GLYMA_02G120900, UDP-arabinopyranose mutase, Glycine max

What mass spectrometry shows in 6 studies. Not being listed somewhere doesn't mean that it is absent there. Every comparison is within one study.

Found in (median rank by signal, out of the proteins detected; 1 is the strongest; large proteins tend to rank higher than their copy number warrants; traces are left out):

* radicle: rank 170 of 3100 (1 study)
* root: rank 720 of 5500 (1 study)
* tofu: rank 420 of 1300 (1 study)
* leaf: rank 490 of 1800 (3 studies, 290 to 860)
* miso (microbial community with Glycine max): rank 730 of 1200 (1 study)